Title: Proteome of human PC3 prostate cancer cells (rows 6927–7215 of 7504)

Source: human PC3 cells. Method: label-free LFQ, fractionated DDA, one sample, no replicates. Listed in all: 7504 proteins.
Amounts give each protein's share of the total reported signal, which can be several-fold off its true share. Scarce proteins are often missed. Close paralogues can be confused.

  USP38 Ubiquitin carboxyl-terminal hydrolase 38  1.3 ppm
  HPSE Heparanase  1.3 ppm
  FAM193A Protein FAM193A  1.3 ppm
  PTBP2 Polypyrimidine tract-binding protein 2  1.3 ppm
  CCDC117 Coiled-coil domain-containing protein 117  1.3 ppm
  ADGRG6 Adhesion G-protein coupled receptor G6  1.3 ppm
  EDRF1 Erythroid differentiation-related factor 1  1.3 ppm
  STAMBPL1 AMSH-like protease  1.3 ppm
  MUS81 Structure-specific endonuclease subunit MUS81  1.3 ppm
  DALRD3 DALR anticodon-binding domain-containing protein 3  1.3 ppm
  SLC25A25 Mitochondrial adenyl nucleotide antiporter SLC25A25  1.3 ppm
  C2orf72 Uncharacterized protein C2orf72  1.2 ppm
  RERE Arginine-glutamic acid dipeptide repeats protein  1.2 ppm
  KLHL21 Kelch-like protein 21  1.2 ppm
  UBR3 E3 ubiquitin-protein ligase UBR3  1.2 ppm
  RNF216 E3 ubiquitin-protein ligase RNF216  1.2 ppm
  PCYOX1L Prenylcysteine oxidase 1-like  1.2 ppm
  HDAC10 Polyamine deacetylase HDAC10  1.2 ppm
  DDX60 Probable ATP-dependent RNA helicase DDX60  1.2 ppm
  SEC61A2 Protein transport protein Sec61 subunit alpha isoform 2  1.2 ppm
  IBTK Inhibitor of Bruton tyrosine kinase  1.2 ppm
  CCDC69 Coiled-coil domain-containing protein 69  1.2 ppm
  CPNE2 Copine-2  1.2 ppm
  CYTH1 Cytohesin-1  1.2 ppm
  DLC1 Rho GTPase-activating protein 7  1.2 ppm
  TRAPPC13 Trafficking protein particle complex subunit 13  1.2 ppm
  RIPK4 Receptor-interacting serine/threonine-protein kinase 4  1.2 ppm
  PXMP2 Peroxisomal membrane protein 2  1.2 ppm
  BRD7 Bromodomain-containing protein 7  1.2 ppm
  RASSF1 Ras association domain-containing protein 1  1.2 ppm
  FASTKD3 FAST kinase domain-containing protein 3, mitochondrial  1.2 ppm
  ANAPC16 Anaphase-promoting complex subunit 16  1.2 ppm
  LPIN2 Phosphatidate phosphatase LPIN2  1.2 ppm
  METAP1D Methionine aminopeptidase 1D, mitochondrial  1.2 ppm
  NAT9 Alpha/beta-tubulin-N-acetyltransferase 9  1.2 ppm
  HMGXB4 HMG domain-containing protein 4  1.2 ppm
  FBXO4 F-box only protein 4  1.2 ppm
  L3MBTL2 Lethal(3)malignant brain tumor-like protein 2  1.2 ppm
  ELF3 ETS-related transcription factor Elf-3  1.2 ppm
  PROX1 Prospero homeobox protein 1  1.2 ppm
  RAD51C DNA repair protein RAD51 homolog 3  1.2 ppm
  FBXW2 F-box/WD repeat-containing protein 2  1.2 ppm
  PDCD2 Programmed cell death protein 2  1.2 ppm
  GSTCD Glutathione S-transferase C-terminal domain-containing protein  1.2 ppm
  CGRRF1 Cell growth regulator with RING finger domain protein 1  1.2 ppm
  EIF2AK3 Eukaryotic translation initiation factor 2-alpha kinase 3  1.2 ppm
  DNAJC14 DnaJ homolog subfamily C member 14  1.2 ppm
  ABCA3 Phospholipid-transporting ATPase ABCA3  1.2 ppm
  CDS1 Phosphatidate cytidylyltransferase 1  1.2 ppm
  BLTP1 Bridge-like lipid transfer protein family member 1  1.2 ppm
  CCDC102A Coiled-coil domain-containing protein 102A  1.2 ppm
  NPTX1 Neuronal pentraxin-1  1.2 ppm
  PAFAH2 Platelet-activating factor acetylhydrolase 2, cytoplasmic  1.2 ppm
  CCDC14 Coiled-coil domain-containing protein 14  1.2 ppm
  APEX2 DNA-(apurinic or apyrimidinic site) endonuclease 2  1.2 ppm
  CD276 CD276 antigen  1.2 ppm
  GYG2 Glycogenin-2  1.2 ppm
  ADCK5 Uncharacterized aarF domain-containing protein kinase 5  1.2 ppm
  CDC42EP3 Cdc42 effector protein 3  1.2 ppm
  HCFC2 Host cell factor 2  1.2 ppm
  TMEM181 Transmembrane protein 181  1.2 ppm
  Mgu Uroporphyrinogen-III synthase  1.2 ppm
  SGO1 Shugoshin 1  1.1 ppm
  FIRRM FIGNL1-interacting regulator of recombination and mitosis  1.1 ppm
  E2F4 Transcription factor E2F4  1.1 ppm
  TRERF1 Transcriptional-regulating factor 1  1.1 ppm
  CARNMT1 Carnosine N-methyltransferase  1.1 ppm
  RILP Rab-interacting lysosomal protein  1.1 ppm
  QSOX2 Sulfhydryl oxidase 2  1.1 ppm
  WEE1 Wee1-like protein kinase  1.1 ppm
  ASB3 Ankyrin repeat and SOCS box protein 3  1.1 ppm
  LYN Non-specific protein-tyrosine kinase  1.1 ppm
  C1orf43 Protein C1orf43  1.1 ppm
  CSPP1 Centrosome and spindle pole-associated protein 1  1.1 ppm
  SIAH1 E3 ubiquitin-protein ligase SIAH1  1.1 ppm
  MAPKAP1 Target of rapamycin complex 2 subunit MAPKAP1  1.1 ppm
  SRGN Serglycin  1.1 ppm
  EPHB3 Ephrin type-B receptor 3  1.1 ppm
  FBLN1 Fibulin-1  1.1 ppm
  CERS5 Ceramide synthase 5  1.1 ppm
  SVBP Small vasohibin-binding protein  1.1 ppm
  NAGPA N-acetylglucosamine-1-phosphodiester alpha-N-acetylglucosaminidase  1.1 ppm
  MRTFB Myocardin-related transcription factor B  1.1 ppm
  ACTN3 Alpha-actinin-3  1.1 ppm
  ARHGAP24 Rho GTPase-activating protein 24  1.1 ppm
  EDEM1 ER degradation-enhancing alpha-mannosidase-like protein 1  1.1 ppm
  RCOR3 REST corepressor 3  1.1 ppm
  B7Z582 Annexin  1.1 ppm
  DENND6A Protein DENND6A  1.1 ppm
  CCDC186 Coiled-coil domain-containing protein 186  1.1 ppm
  TCEA2 Transcription elongation factor A protein 2  1.1 ppm
  PAN2 PAN2-PAN3 deadenylation complex catalytic subunit PAN2  1.1 ppm
  CPE Carboxypeptidase E  1.1 ppm
  PTPRM Receptor-type tyrosine-protein phosphatase mu  1.1 ppm
  ARL13B ADP-ribosylation factor-like protein 13B  1.1 ppm
  MBLAC1 Metallo-beta-lactamase domain-containing protein 1  1.1 ppm
  RUNDC1 RUN domain-containing protein 1  1.1 ppm
  PLEKHA8 Pleckstrin homology domain-containing family A member 8  1.1 ppm
  RNF115 E3 ubiquitin-protein ligase RNF115  1.1 ppm
  PLXNB1 Plexin-B1  1.1 ppm
  ADIPOR2 Adiponectin receptor protein 2  1.1 ppm
  DSEL Dermatan-sulfate epimerase-like protein  1.1 ppm
  PCBP2 Poly(rC) binding protein 2  1.1 ppm
  CDC25B M-phase inducer phosphatase 2  1.1 ppm
  PLEKHJ1 Pleckstrin homology domain-containing family J member 1  1.1 ppm
  ACAP3 Arf-GAP with coiled-coil, ANK repeat and PH domain-containing protein 3  1.1 ppm
  CNKSR1 Connector enhancer of kinase suppressor of ras 1  1.1 ppm
  RNF146 E3 ubiquitin-protein ligase RNF146  1.1 ppm
  CLUAP1 Clusterin-associated protein 1  1.1 ppm
  NPRL3 GATOR1 complex protein NPRL3  1.1 ppm
  DCP1B mRNA-decapping enzyme 1B  1.1 ppm
  CHTF8 Chromosome transmission fidelity protein 8 homolog  1.1 ppm
  PEX26 Peroxisome assembly protein 26  1.1 ppm
  NUDT6 Nucleoside diphosphate-linked moiety X motif 6  1.1 ppm
  ROBO1 Roundabout homolog 1  1.1 ppm
  BARD1 BRCA1-associated RING domain protein 1  1.1 ppm
  TNK2 Activated CDC42 kinase 1  1.1 ppm
  LCMT2 tRNA wybutosine-synthesizing protein 4  1.1 ppm
  RGP1 RAB6A-GEF complex partner protein 2  1.1 ppm
  PLEKHO2 Pleckstrin homology domain-containing family O member 2  1.1 ppm
  TMEM168 Transmembrane protein 168  1.1 ppm
  RCAN3 Calcipressin-3  1.1 ppm
  DENND4A C-myc promoter-binding protein  1.1 ppm
  SORBS1 Sorbin and SH3 domain-containing protein 1  1.1 ppm
  PKIA cAMP-dependent protein kinase inhibitor alpha  1.1 ppm
  DCUN1D2 DCN1-like protein 2  1.1 ppm
  AGPAT4 1-acyl-sn-glycerol-3-phosphate acyltransferase delta  1.1 ppm
  SRSF8 Serine/arginine-rich splicing factor 8  1.1 ppm
  BRD1 BRD1 protein  1.1 ppm
  CENPL Centromere protein L  1.1 ppm
  HTRA1 Serine protease HTRA1  1.1 ppm
  NTHL1 Endonuclease III-like protein 1  1 ppm
  B3GALNT2 UDP-GalNAc:beta-1,3-N-acetylgalactosaminyltransferase 2  1 ppm
  POC1A POC1 centriolar protein homolog A  1 ppm
  B2R8U0 cDNA, FLJ94063, highly similar to Homo sapiens activating transcription factor 7 (ATF7), mRNA  1 ppm
  PTCD2 Pentatricopeptide repeat-containing protein 2, mitochondrial  1 ppm
  PKP4 Plakophilin-4  1 ppm
  SIAH2 E3 ubiquitin-protein ligase SIAH2  1 ppm
  KDELR3 ER lumen protein-retaining receptor 3  1 ppm
  CASTOR2 Cytosolic arginine sensor for mTORC1 subunit 2  1 ppm
  ARL14EP ARL14 effector protein  1 ppm
  EFR3B Protein EFR3 homolog B  1 ppm
  BSCL2 Seipin  1 ppm
  MNS1 Meiosis-specific nuclear structural protein 1  1 ppm
  TMEM248 Transmembrane protein 248  1 ppm
  DENND4B DENN domain-containing protein 4B  1 ppm
  B7Z2F5 cDNA FLJ55918, highly similar to Echinoderm microtubule-associated protein-like 2  1 ppm
  MPP1 55 kDa erythrocyte membrane protein  1 ppm
  RHBDF2 Inactive rhomboid protein 2  1 ppm
  SMPD2 Sphingomyelin phosphodiesterase 2  1 ppm
  SREBF2 Sterol regulatory element-binding protein 2  1 ppm
  NEK6 Serine/threonine-protein kinase Nek6  1 ppm
  ATP11B Phospholipid-transporting ATPase IF  1 ppm
  RAB3IP Rab-3A-interacting protein  1 ppm
  TTC12 Tetratricopeptide repeat protein 12  1 ppm
  ZNF146 Zinc finger protein OZF  1 ppm
  PHF2 Lysine-specific demethylase PHF2  1 ppm
  TMEM50B Transmembrane protein 50B  1 ppm
  TPK1 Thiamine pyrophosphokinase 1  1 ppm
  TOP1MT DNA topoisomerase I  1 ppm
  PTPRJ Receptor-type tyrosine-protein phosphatase eta  1 ppm
  LRRC45 Leucine-rich repeat-containing protein 45  1 ppm
  TRMT13 tRNA:m(4)X modification enzyme TRM13 homolog  1 ppm
  EXT1 Exostosin-1  1 ppm
  PHYH Phytanoyl-CoA dioxygenase, peroxisomal  1 ppm
  KLHDC3 Kelch domain-containing protein 3  1 ppm
  CALML5 Calmodulin-like protein 5  1 ppm
  WDR73 Integrator complex assembly factor WDR73  1 ppm
  EHD3 EH domain-containing protein 3  1 ppm
  UBE3D E3 ubiquitin-protein ligase E3D  1 ppm
  TRIM37 E3 ubiquitin-protein ligase TRIM37  1 ppm
  ZBTB40 Zinc finger and BTB domain-containing protein 40  1 ppm
  UBN1 Ubinuclein-1  1 ppm
  LRIG2 Leucine-rich repeats and immunoglobulin-like domains protein 2  1 ppm
  DYRK1B Dual specificity tyrosine-phosphorylation-regulated kinase 1B  1 ppm
  FRS2 Fibroblast growth factor receptor substrate 2  0.99 ppm
  SMYD4 Protein-lysine N-methyltransferase SMYD4  0.99 ppm
  IFNGR1 Interferon gamma receptor 1  0.99 ppm
  CNTNAP3 Contactin-associated protein-like 3  0.99 ppm
  HRMT1L2 type I protein arginine methyltransferase  0.99 ppm
  C9orf40 Uncharacterized protein C9orf40  0.99 ppm
  NUFIP1 FMR1-interacting protein NUFIP1  0.99 ppm
  MRC2 C-type mannose receptor 2  0.98 ppm
  PEX12 Peroxisome assembly protein 12  0.98 ppm
  UBOX5 RING finger protein 37  0.98 ppm
  CSNK1G1 Casein kinase I isoform gamma-1  0.98 ppm
  ZSWIM1 Zinc finger SWIM domain-containing protein 1  0.98 ppm
  MIEF1 Mitochondrial dynamics protein MIEF1  0.98 ppm
  PIK3CB Phosphatidylinositol 4,5-bisphosphate 3-kinase catalytic subunit beta isoform  0.98 ppm
  AMD1 S-adenosylmethionine decarboxylase proenzyme  0.98 ppm
  CRELD1 Protein disulfide isomerase CRELD1  0.98 ppm
  FAM117B Protein FAM117B  0.97 ppm
  SZT2 KICSTOR complex protein SZT2  0.97 ppm
  USP37 Ubiquitin carboxyl-terminal hydrolase 37  0.97 ppm
  MREG Melanoregulin  0.97 ppm
  DEPDC1B DEP domain-containing protein 1B  0.97 ppm
  DIS3L DIS3-like exonuclease 1  0.97 ppm
  NRSN2 Neurensin-2  0.97 ppm
  TMEM68 DGAT1/2-independent enzyme synthesizing storage lipids  0.97 ppm
  L3MBTL3 Lethal(3)malignant brain tumor-like protein 3  0.97 ppm
  SDHAF3 Succinate dehydrogenase assembly factor 3, mitochondrial  0.97 ppm
  DNAJC30 DnaJ homolog subfamily C member 30, mitochondrial  0.97 ppm
  ZKSCAN4 Zinc finger protein with KRAB and SCAN domains 4  0.96 ppm
  FKBP7 Peptidyl-prolyl cis-trans isomerase FKBP7  0.96 ppm
  MATN2 Matrilin-2  0.96 ppm
  BCDIN3D RNA 5'-monophosphate methyltransferase  0.96 ppm
  TINF2 TERF1-interacting nuclear factor 2  0.96 ppm
  TRIM41 E3 ubiquitin-protein ligase TRIM41  0.95 ppm
  ZNF770 Zinc finger protein 770  0.95 ppm
  ALKBH6 Probable RNA/DNA demethylase ALKBH6  0.95 ppm
  PLEKHB2 Pleckstrin homology domain-containing family B member 2  0.95 ppm
  PPP1R35 Protein phosphatase 1 regulatory subunit 35  0.95 ppm
  PCMTD2 Protein-L-isoaspartate O-methyltransferase domain-containing protein 2  0.95 ppm
  MTHFR Methylenetetrahydrofolate reductase (NADPH)  0.95 ppm
  SELENON Selenoprotein N  0.95 ppm
  ATXN1 Ataxin-1  0.95 ppm
  TBC1D2B TBC1 domain family member 2B  0.95 ppm
  ING2 Inhibitor of growth protein 2  0.94 ppm
  TARS3 Threonine--tRNA ligase 2, cytoplasmic  0.94 ppm
  LOXL1 Lysyl oxidase homolog 1  0.94 ppm
  XRCC3 DNA repair protein XRCC3  0.94 ppm
  ROGDI Protein rogdi homolog  0.94 ppm
  LIX1L LIX1-like protein  0.94 ppm
  GLT8D2 Glycosyltransferase 8 domain-containing protein 2  0.93 ppm
  MIS18BP1 Mis18-binding protein 1  0.93 ppm
  ARHGAP28 Rho GTPase-activating protein 28  0.93 ppm
  PRAG1 Inactive tyrosine-protein kinase PRAG1  0.93 ppm
  MED26 Mediator of RNA polymerase II transcription subunit 26  0.92 ppm
  PJA1 E3 ubiquitin-protein ligase Praja-1  0.92 ppm
  SHKBP1 SH3KBP1-binding protein 1  0.92 ppm
  B4E2V3 non-specific serine/threonine protein kinase  0.91 ppm
  SUV39H1 Histone-lysine N-methyltransferase SUV39H1  0.91 ppm
  FAM210B Protein FAM210B, mitochondrial  0.91 ppm
  OPHN1 Oligophrenin-1  0.91 ppm
  SUPT3H Transcription initiation protein SPT3 homolog  0.91 ppm
  DNAJC21 DnaJ homolog subfamily C member 21  0.91 ppm
  MFSD8 Major facilitator superfamily domain-containing protein 8  0.91 ppm
  ADSS1 Adenylosuccinate synthetase isozyme 1  0.91 ppm
  FAM171A2 Protein FAM171A2  0.9 ppm
  MAST2 Microtubule-associated serine/threonine-protein kinase 2  0.9 ppm
  SNAPC5 snRNA-activating protein complex subunit 5  0.9 ppm
  ABCA1 Phospholipid-transporting ATPase ABCA1  0.9 ppm
  PLEKHG4 Puratrophin-1  0.9 ppm
  SPOP Speckle-type POZ protein  0.9 ppm
  PIAS3 E3 SUMO-protein ligase PIAS3  0.9 ppm
  XPR1 Solute carrier family 53 member 1  0.9 ppm
  SIX1 Homeobox protein SIX1  0.9 ppm
  DNMT3A DNA (cytosine-5)-methyltransferase 3A  0.9 ppm
  CENPT Centromere protein T  0.89 ppm
  PEX10 Peroxisome biogenesis factor 10  0.89 ppm
  RPS6KC1 Ribosomal protein S6 kinase delta-1  0.89 ppm
  GTF2H5 General transcription factor IIH subunit 5  0.89 ppm
  RAB3IL1 Guanine nucleotide exchange factor for Rab-3A  0.89 ppm
  PTPN13 Tyrosine-protein phosphatase non-receptor type 13  0.89 ppm
  LZTR1 Leucine-zipper-like transcriptional regulator 1  0.89 ppm
  OGFRL1 Opioid growth factor receptor-like protein 1  0.89 ppm
  SLC35E2B/SLC35E2A Solute carrier family 35 member E2B  0.89 ppm
  FAM131B Protein FAM131B  0.89 ppm
  INO80B INO80 complex subunit B  0.88 ppm
  RNF187 E3 ubiquitin-protein ligase RNF187  0.88 ppm
  SP110 Sp110 nuclear body protein  0.88 ppm
  TBPL1 TATA box-binding protein-like 1  0.88 ppm
  SNX24 Sorting nexin-24  0.88 ppm
  TMEM260 Protein O-mannosyl-transferase TMEM260  0.88 ppm
  ZSCAN26 Zinc finger and SCAN domain-containing protein 26  0.88 ppm
  RIC1 Guanine nucleotide exchange factor subunit RIC1  0.88 ppm
  CYB5D2 Neuferricin  0.88 ppm
  OSCP1 Protein OSCP1  0.88 ppm
  PAX6 Paired box protein Pax-6  0.87 ppm
  ABI3 ABI gene family member 3  0.87 ppm
  KMT2E Inactive histone-lysine N-methyltransferase 2E  0.87 ppm
  ZC4H2 Zinc finger C4H2 domain-containing protein  0.86 ppm
  FICD Protein adenylyltransferase FICD  0.86 ppm
  MCTS2 Malignant T-cell-amplified sequence 2  0.86 ppm
  EMB Embigin  0.86 ppm
  RWDD3 RWD domain-containing protein 3  0.86 ppm
  CREG1 Protein CREG1  0.86 ppm
  NIPA2 Magnesium transporter NIPA2  0.86 ppm
  GLT8D1 Glycosyltransferase 8 domain-containing protein 1  0.85 ppm
  ANKRD27 Ankyrin repeat domain-containing protein 27  0.85 ppm
  ZBTB48 Zinc finger and BTB domain-containing protein 48  0.85 ppm
  TATDN2 3'-5' RNA nuclease TATDN2  0.85 ppm
  SYTL1 Synaptotagmin-like protein 1  0.85 ppm
  ZCCHC7 Zinc finger CCHC domain-containing protein 7  0.85 ppm
  CYB561A3 Lysosomal membrane ascorbate-dependent ferrireductase CYB561A3  0.85 ppm
  RFXAP Regulatory factor X-associated protein  0.84 ppm
  KIF20B Kinesin-like protein KIF20B  0.84 ppm
  ATP13A2 Polyamine-transporting ATPase 13A2  0.84 ppm
  MND1 Meiotic nuclear division protein 1 homolog  0.84 ppm